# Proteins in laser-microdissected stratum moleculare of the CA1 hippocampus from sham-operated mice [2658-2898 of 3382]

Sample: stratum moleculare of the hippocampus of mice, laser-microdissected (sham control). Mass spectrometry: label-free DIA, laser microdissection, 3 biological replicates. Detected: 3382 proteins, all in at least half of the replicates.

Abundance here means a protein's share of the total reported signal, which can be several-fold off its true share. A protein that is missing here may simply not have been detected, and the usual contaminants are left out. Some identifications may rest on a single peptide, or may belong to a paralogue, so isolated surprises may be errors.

Atxn2l: 17 ppm; RtcA: 17 ppm, seen in 2 of 3; Armc8: 16 ppm; Wdr44: 16 ppm; Adprs: 16 ppm; Csnk1g1: 16 ppm; Slc25a20: 16 ppm, seen in 2 of 3; Itpa: 16 ppm; Stt3a: 16 ppm, seen in 2 of 3; Eif3h: 16 ppm; Upf1: 16 ppm.
Kif3a: 16 ppm; Dhdh: 16 ppm; Mrpl2: 16 ppm; Mecp2: 16 ppm; Hid1: 16 ppm; Drg1: 16 ppm; Serpini1: 16 ppm; Usp8: 16 ppm; Fibp: 16 ppm; Dgke: 16 ppm, seen in 2 of 3; Opa3: 16 ppm.
Pank2: 16 ppm; Glipr2: 16 ppm; Camsap2: 16 ppm; Tenm3: 16 ppm; Ppp1r1b: 16 ppm, seen in 2 of 3; Atp2b4: 16 ppm; Mrpl50: 16 ppm; Rps7: 16 ppm; Cacna1b: 16 ppm; Urod: 16 ppm; Nomo1: 16 ppm.
Abcb10: 16 ppm; Nae1: 16 ppm; Hsd17b11: 16 ppm; Acsl4: 16 ppm; Rrbp1: 16 ppm; Cul4b: 16 ppm; Vps35l: 16 ppm, seen in 2 of 3; Acbd5: 16 ppm; Wdfy1: 15 ppm; Alyref: 15 ppm; Heatr5b: 15 ppm, seen in 2 of 3.
Myh11: 15 ppm, seen in 2 of 3; Apex1: 15 ppm; Fnta: 15 ppm; Htra2: 15 ppm; Abce1: 15 ppm; Numb: 15 ppm; Anpep: 15 ppm; Scfd1: 15 ppm; Mrs2: 15 ppm; Efr3a: 15 ppm; Uap1: 15 ppm, seen in 2 of 3.
Pptc7: 15 ppm; Rapgefl1: 15 ppm; Naa15: 15 ppm, seen in 2 of 3; Ipo11: 15 ppm, seen in 2 of 3; Hnrnpab: 15 ppm; Becn1: 15 ppm; Nid2: 15 ppm; Ptprn2: 15 ppm; Sestd1: 15 ppm, seen in 2 of 3; Lpcat1: 15 ppm; Limch1: 15 ppm.
Lzts3: 15 ppm; Nudt5: 15 ppm; Grk6: 15 ppm; Tbc1d10a: 15 ppm; Arhgap35: 15 ppm; Klhl22: 15 ppm, seen in 2 of 3; Supv3l1: 15 ppm, seen in 2 of 3; Mtmr12: 15 ppm; Cenpv: 15 ppm; Sorcs2: 15 ppm, seen in 2 of 3; Mrps9: 15 ppm.
Nell2: 15 ppm; Slc25a51: 15 ppm; Uvrag: 15 ppm; Elavl2: 14 ppm, seen in 2 of 3; Ago3: 14 ppm, seen in 2 of 3; Necap2: 14 ppm, seen in 2 of 3; Als2: 14 ppm; Vars2: 14 ppm, seen in 2 of 3; Mt2: 14 ppm; Ptbp2: 14 ppm; Mbtps1: 14 ppm, seen in 2 of 3.
Nt5c3a: 14 ppm; Slc27a1: 14 ppm; Arhgap23: 14 ppm; Nucb1: 14 ppm; Washc5: 14 ppm; Fgf13: 14 ppm; Ccm2: 14 ppm, seen in 2 of 3; Mcee: 14 ppm; Ide: 14 ppm, seen in 2 of 3; Emc3: 14 ppm, seen in 2 of 3; Ube2v2: 14 ppm.
Prex1: 14 ppm; Mrpl54: 14 ppm, seen in 2 of 3; Gmpr2: 14 ppm, seen in 2 of 3; Slc20a2: 14 ppm; Vti1b: 14 ppm; Mvb12b: 14 ppm, seen in 2 of 3; Spryd4: 14 ppm; Lamtor1: 14 ppm, seen in 2 of 3; Mpc2: 14 ppm; Lman2: 14 ppm; Cad: 14 ppm.
Dhx15: 14 ppm; Tbck: 14 ppm, seen in 2 of 3; Rab8b: 14 ppm; Clptm1: 13 ppm; Mbnl1: 13 ppm; Larp1: 13 ppm, seen in 2 of 3; Slc39a12: 13 ppm; Rcc2: 13 ppm; S1pr1: 13 ppm, seen in 2 of 3; Acsl3: 13 ppm, seen in 2 of 3; Hace1: 13 ppm.
Meak7: 13 ppm; Sarnp: 13 ppm; Atp13a1: 13 ppm; Slc4a7: 13 ppm; Tmed10: 13 ppm, seen in 2 of 3; Igbp1: 13 ppm; Acp6: 13 ppm; Slc44a1: 13 ppm, seen in 2 of 3; Sdc4: 13 ppm, seen in 2 of 3; Nat8l: 13 ppm; Aldh18a1: 13 ppm.
Srrt: 13 ppm; Snrpd2: 13 ppm; Rab30: 13 ppm, seen in 2 of 3; Adcy5: 13 ppm; Pex14: 13 ppm; Cnih2: 13 ppm, seen in 2 of 3; Hdac11: 13 ppm; Sf3b3: 13 ppm, seen in 2 of 3; Ciapin1: 13 ppm; Chmp1b1: 13 ppm, seen in 2 of 3; Ctsa: 13 ppm.
Tubgcp2: 13 ppm; Micos10: 13 ppm; Eps15: 13 ppm, seen in 2 of 3; Bcar1: 13 ppm; Map1lc3a: 13 ppm; Mrpl23: 13 ppm, seen in 2 of 3; Naa50: 13 ppm, seen in 2 of 3; Cdc16: 13 ppm; Fbxl15: 13 ppm; Dcaf8: 13 ppm, seen in 2 of 3; Arhgap21: 13 ppm.
Tnpo3: 13 ppm, seen in 2 of 3; Tial1: 13 ppm; Sacs: 13 ppm; Wdr20: 13 ppm, seen in 2 of 3; P2ry12: 13 ppm; Mast3: 12 ppm; Trim28: 12 ppm; U2af2: 12 ppm; Sqor: 12 ppm; Atp6ap2: 12 ppm; Eftud2: 12 ppm.
Nek6/Nek7: 12 ppm, seen in 2 of 3; Grcc10: 12 ppm; Isoc1: 12 ppm, seen in 2 of 3; Ppp2r5c: 12 ppm; Npm1: 12 ppm; Zer1: 12 ppm; Scyl2: 12 ppm; Ube2f: 12 ppm; Zzef1: 12 ppm; Adck1: 12 ppm; Trim46: 12 ppm.
Gltp: 12 ppm, seen in 2 of 3; Hnrnpll: 12 ppm; Thnsl1: 12 ppm, seen in 2 of 3; Tubgcp3: 12 ppm; Celf4: 12 ppm; Kctd21/Kctd1: 12 ppm, seen in 2 of 3; Psmg2: 12 ppm, seen in 2 of 3; Wnk1: 12 ppm; Cdkn1b: 12 ppm; Fn3k: 12 ppm, seen in 2 of 3; Spire1: 12 ppm, seen in 2 of 3.
RO60: 12 ppm; Nudcd1: 12 ppm; Caprin1: 12 ppm; Fundc2: 12 ppm; Raly: 12 ppm; Mogs: 12 ppm; Pitpnc1: 12 ppm; Daam1: 12 ppm; Ranbp2: 12 ppm, seen in 2 of 3; Mtmr1: 12 ppm, seen in 2 of 3; Col1a2: 12 ppm.
Pex11b: 12 ppm, seen in 2 of 3; Rbbp7: 12 ppm, seen in 2 of 3; Mrpl41: 12 ppm, seen in 2 of 3; Ddx19a: 12 ppm; Poldip2: 12 ppm; Ttc1: 12 ppm, seen in 2 of 3; Ckap4: 12 ppm, seen in 2 of 3; Srp54: 12 ppm, seen in 2 of 3; Lzic: 12 ppm; Cpped1: 11 ppm; Hpx: 11 ppm.
Vps16: 11 ppm, seen in 2 of 3; Fsd1l: 11 ppm; Elp5: 11 ppm; Ppp2r5a: 11 ppm, seen in 2 of 3; Mdga1: 11 ppm; Nos1ap: 11 ppm, seen in 2 of 3; Naaa: 11 ppm; Nemf: 11 ppm; Atp5mg: 11 ppm; Fbxo22: 11 ppm; Slitrk1: 11 ppm.
Tbc1d22a: 11 ppm; Gpc5: 11 ppm; Acss2: 11 ppm; Tkfc: 11 ppm, seen in 2 of 3; Ppt1: 11 ppm; Ank1: 11 ppm; Fkbp3: 11 ppm, seen in 2 of 3; Rundc3a: 11 ppm, seen in 2 of 3; Plekha1: 11 ppm, seen in 2 of 3; Ddhd2: 11 ppm; Rbm39: 11 ppm.
Mrps35: 11 ppm; Epha7: 11 ppm; Vac14: 11 ppm; Celf1: 11 ppm, seen in 2 of 3; Cdh9: 11 ppm; Kifc2: 11 ppm; Hook3: 11 ppm; Ptprf: 11 ppm; Gstt1: 11 ppm, seen in 2 of 3; Clcn6: 11 ppm, seen in 2 of 3.